== Envelope glycoprotein L (gL), Human cytomegalovirus ==

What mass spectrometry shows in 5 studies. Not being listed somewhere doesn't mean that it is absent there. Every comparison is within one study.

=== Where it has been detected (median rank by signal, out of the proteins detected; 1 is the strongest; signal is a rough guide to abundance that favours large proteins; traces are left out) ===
- HFFF-TERT fibroblasts (Homo sapiens with Human betaherpesvirus 5) | rank 3200 of 7800 (1 study)
- HFFF2 cells (Homo sapiens with Human betaherpesvirus 5) | rank 4500 of 6800 (1 study)

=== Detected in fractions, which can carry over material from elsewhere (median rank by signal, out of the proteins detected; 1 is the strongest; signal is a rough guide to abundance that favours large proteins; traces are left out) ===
- virions (Human betaherpesvirus 5 with Homo sapiens) | rank 140 of 2300 (2 studies, 96 to 180)
- HF-TERT fibroblasts, cell surface (Homo sapiens with human cytomegalovirus) | rank 450 of 1700 (1 study)